# Salmo salar LOC106577229, Catechol O-methyltransferase domain-containing protein 1-like

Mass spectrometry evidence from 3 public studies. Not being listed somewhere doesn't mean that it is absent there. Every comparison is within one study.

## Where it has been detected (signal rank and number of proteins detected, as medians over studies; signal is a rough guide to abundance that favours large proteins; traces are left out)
blood plasma [#120 of 370 (1 study)]
blood serum [#170 of 440 (1 study)]
pituitary gland [#3300 of 9400 (1 study)]
telencephalon [#3900 of 9700 (1 study)]
cerebellum [#4800 of 9300 (1 study)]
optic tectum [#5300 of 9400 (1 study)]
medulla oblongata [#5900 of 9100 (1 study)]